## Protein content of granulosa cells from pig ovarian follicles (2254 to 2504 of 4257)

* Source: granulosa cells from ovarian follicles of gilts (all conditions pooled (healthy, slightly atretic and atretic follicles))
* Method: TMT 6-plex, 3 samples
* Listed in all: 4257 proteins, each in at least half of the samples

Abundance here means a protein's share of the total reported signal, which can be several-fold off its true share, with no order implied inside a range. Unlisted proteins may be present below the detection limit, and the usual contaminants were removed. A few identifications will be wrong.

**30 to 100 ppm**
gene,description
ABCD3,Uncharacterized protein
ACACA,Uncharacterized protein
ACAT2,Uncharacterized protein
ACOT9,Uncharacterized protein
ACSF3,Uncharacterized protein
ADPRH,Uncharacterized protein
ADSL,Adenylosuccinate lyase
AKR1B1,Aldo-keto reductase family 1 member B1
ANKMY2,Uncharacterized protein
ANO6,Anoctamin
AP3S2,Uncharacterized protein
APOH,Uncharacterized protein
APOO,MICOS complex subunit
ARFGAP2,Uncharacterized protein
ARFGAP3,Uncharacterized protein
ARFGEF1,Uncharacterized protein
ARID1B,Uncharacterized protein
ARIH1,Uncharacterized protein
ARL3,ADP-ribosylation factor-like protein 3
ARNT,Uncharacterized protein
ASL,Uncharacterized protein
ATP9A,Phospholipid-transporting ATPase
BAZ2A,Uncharacterized protein
BLVRB,Uncharacterized protein
BMP2K,AP2-associated protein kinase 1
BUD13,Uncharacterized protein
C19orf25,Uncharacterized protein
C1orf27,Protein odr-4 homolog
C6,Uncharacterized protein
CALCOCO2,Uncharacterized protein
CAST,Calpastatin
CCDC22,Uncharacterized protein
CENPC,Uncharacterized protein
CENPF,Uncharacterized protein
CHAF1A,Uncharacterized protein
CHTOP,Uncharacterized protein
CLUH,Clustered mitochondria protein homolog
COPS2,Uncharacterized protein
COPS6,COP9 signalosome complex subunit 6
CORO1A,Uncharacterized protein
CP,Uncharacterized protein
CPT1A,"Carnitine O-palmitoyltransferase 1, muscle isoform"
CREG1,Uncharacterized protein
CRKL,Uncharacterized protein
CSNK1A1,Casein kinase I isoform alpha
CSNK1E,Uncharacterized protein
CSNK2B,Casein kinase II subunit beta
CTSL,Procathepsin L
CWF19L2,Uncharacterized protein
DCAF8,Uncharacterized protein
DCTN6,Dynactin subunit 6
DDX50,Uncharacterized protein
DHDH,"Trans-1,2-dihydrobenzene-1,2-diol dehydrogenase"
DHRS4,Dehydrogenase/reductase SDR family member 4
DHX34,Uncharacterized protein
DPF2,Uncharacterized protein
DPF3,Double PHD fingers 3
DSG2,Uncharacterized protein
DVL2,Uncharacterized protein
EIF2B3,Uncharacterized protein
EMC4,ER membrane protein complex subunit 4
ENPP6,Glycerophosphocholine cholinephosphodiesterase ENPP6
ESD,S-formylglutathione hydrolase
EXOSC9,Uncharacterized protein
F13A1,"Coagulation factor XIII, A1 polypeptide"
F1RY21,Uncharacterized protein
F1S9C5,Uncharacterized protein
F1SD84,Uncharacterized protein
F1SFX2,Uncharacterized protein
F1ST27,Uncharacterized protein
FABP4,"Fatty acid-binding protein, adipocyte"
FAM114A2,Uncharacterized protein
FAM208A,Uncharacterized protein
FAM45A,DENN domain containing 10
FKBP2,Uncharacterized protein
GALNT1,Polypeptide N-acetylgalactosaminyltransferase 1
GK,Uncharacterized protein
GLB1,Beta-galactosidase
GNA13,Uncharacterized protein
GOLGA4,Uncharacterized protein
GRIP1,Uncharacterized protein
GSR,Uncharacterized protein
GSS,Glutathione synthetase
GTF2E2,Uncharacterized protein
GTPBP1,Uncharacterized protein
HEG1,Uncharacterized protein
HHIPL1,HHIP like 1
HMG20A,Uncharacterized protein
HS2ST1,Uncharacterized protein
I3L6S9,Uncharacterized protein
I3LCE9,Uncharacterized protein
I3LDQ9,Phosphotransferase
I3LGE5,Uncharacterized protein
I3LJ48,Uncharacterized protein
I3LJA1,E3 SUMO-protein ligase PIAS1 isoform 2
I3LK77,Uncharacterized protein
I3LR15,Uncharacterized protein
I3LSY8,Uncharacterized protein
I3LTZ9,Uncharacterized protein
I3LUC8,Peptidyl-prolyl cis-trans isomerase
INPPL1,"Phosphatidylinositol 3,4,5-trisphosphate 5-phosphatase 2"
INTS6,Uncharacterized protein
IPO4,Uncharacterized protein
IRGQ,Uncharacterized protein
ITIH3,Uncharacterized protein
JMJD1C,Uncharacterized protein
JUN,Transcription factor Jun
KIAA0430,Meiosis regulator and mRNA stability factor 1
KIF20A,Kinesin-like protein
KLC2,Uncharacterized protein
LAMP2,Uncharacterized protein
LMAN2L,Uncharacterized protein
LOC100152984,Sidoreflexin
LOC100156293,Zn regulated GTPase metalloprotein activator 1
LOC100525274,RNA polymerase II subunit A C-terminal domain phosphatase
LOC100624422,RNA helicase
LOC100626145,Ras suppressor protein 1
LOC102157557,Uncharacterized protein
LRRC41,Uncharacterized protein
LSM7,Uncharacterized protein
LXN,Uncharacterized protein
LYPLA1,Uncharacterized protein
MACROD1,MACRO domain containing protein 1
MAP2K7,Uncharacterized protein
MAP7D1,Uncharacterized protein
MARC2,Mitochondrial amidoxime reducing component 2
MBOAT7,Uncharacterized protein
MCUB,Uncharacterized protein
MED12,Uncharacterized protein
MED4,Uncharacterized protein
MGAT1,N-acetylglucosaminyltransferase I
MMP14,Matrix metalloproteinase-14
MRPL3,Uncharacterized protein
MRPS30,Uncharacterized protein
MRPS31,Uncharacterized protein
MSMB,Beta-microseminoprotein
MTCH1,Uncharacterized protein
MTCH2,Uncharacterized protein
MTOR,Uncharacterized protein
MX2,Interferon-induced GTP-binding protein Mx2
MYH11,Myosin heavy chain 11
MYL4,Myosin light chain 4
NAV2,Uncharacterized protein
NCAPG,Uncharacterized protein
NCOA2,Uncharacterized protein
NDUFA7,Uncharacterized protein
NDUFB3,Uncharacterized protein
NELFB,Uncharacterized protein
NEMF,Uncharacterized protein
NKIRAS2,Uncharacterized protein
NT5C,Uncharacterized protein
NUP205,Nucleoporin 205
OSBPL9,Oxysterol-binding protein
PAAF1,Uncharacterized protein
PACSIN2,Uncharacterized protein
PARS2,Uncharacterized protein
PBK,Uncharacterized protein
PEA15,Uncharacterized protein
PFDN4,Prefoldin subunit 4
PFN2,Profilin
PI4KA,Uncharacterized protein
PIP4K2B,Uncharacterized protein
PLIN3,Perilipin-3
PLXNA1,Plexin-A1
PMM2,Phosphomannomutase
POLR1B,DNA-directed RNA polymerase subunit beta
POLR2H,Uncharacterized protein
POLR3A,DNA-directed RNA polymerase subunit
PPP6R1,Uncharacterized protein
PRKCE,Protein kinase C
PRKDC,Uncharacterized protein
PROSC,Pyridoxal phosphate homeostasis protein
PSMD7,Uncharacterized protein
PTPA,Serine/threonine-protein phosphatase 2A activator
PUM2,Uncharacterized protein
QTRT1,Queuine tRNA-ribosyltransferase catalytic subunit 1
RAB8B,Uncharacterized protein
RBBP4,Uncharacterized protein
RBBP9,Uncharacterized protein
RBM42,Uncharacterized protein
RBM7,Uncharacterized protein
RCN3,Uncharacterized protein
REEP5,Receptor expression-enhancing protein
RFC4,Uncharacterized protein
RHOB,RHOB
RNF114,E3 ubiquitin-protein ligase RNF114
RPL6,Large ribosomal subunit protein eL6
RPRD1A,Uncharacterized protein
RRP15,Uncharacterized protein
S100A16,Protein S100
SEPT9,Septin 9
SLA-1,Uncharacterized protein
SLC16A1,"Solute carrier family 16, member 1 (Monocarboxylic acid transporter 1) tv1"
SLC25A21,Uncharacterized protein
SLC33A1,"Solute carrier family 33 (Acetyl-CoA transporter), member 1 tv1"
SLC39A14,Uncharacterized protein
SLC39A7,Zinc transporter SLC39A7
SMAD2,Mothers against decapentaplegic homolog
SMAD4,Mothers against decapentaplegic homolog 4
SNRPA,U1 small nuclear ribonucleoprotein A
SORBS3,Uncharacterized protein
SPARC,SPARC
SPTLC1,Uncharacterized protein
STAG1,Cohesin subunit SA
STIM1,Uncharacterized protein
STRN4,Uncharacterized protein
STX4,Uncharacterized protein
STXBP2,Syntaxin-binding protein 2
SUDS3,Uncharacterized protein
SYNE3,Uncharacterized protein
TAB1,Uncharacterized protein
TAF9B,Uncharacterized protein
TAX1BP3,Tax1 (Human T-cell leukemia virus type I) binding protein 3
TBC1D17,Uncharacterized protein
TEAD4,Uncharacterized protein
TERF2IP,Uncharacterized protein
TGFBR3,Transforming growth factor beta receptor type 3
THOC7,Uncharacterized protein
TMEM120A,Uncharacterized protein
TOMM34,Uncharacterized protein
TRAPPC11,Uncharacterized protein
TRIP13,Pachytene checkpoint protein 2 homolog
TRIP6,Uncharacterized protein
TRMT1L,Uncharacterized protein
TSPAN31,Tetraspanin-31
TSSC1,EARP and GARP complex-interacting protein 1
TST,Sulfurtransferase
UACA,Uncharacterized protein
UFD1L,Ubiquitin recognition factor in ER-associated degradation protein 1
UHRF1,Uncharacterized protein
UQCC2,Uncharacterized protein
UROD,Uroporphyrinogen decarboxylase
USF2,Uncharacterized protein
VCPIP1,Uncharacterized protein
Vldlr,Uncharacterized protein
VPS29,Vacuolar protein sorting-associated protein 29
VPS41,Uncharacterized protein
VRK2,Uncharacterized protein
VTI1B,Uncharacterized protein
WASF2,Uncharacterized protein
WDR11,Uncharacterized protein
WDR26,Uncharacterized protein
WDR48,Uncharacterized protein
WDR74,Uncharacterized protein
WDR75,Uncharacterized protein
WHSC1,Histone-lysine N-methyltransferase NSD2
XPOT,Uncharacterized protein
YARS,Tyrosine--tRNA ligase
ZFX,Zinc finger X-chromosomal protein
ZNF740,Uncharacterized protein
ZPR1,Uncharacterized protein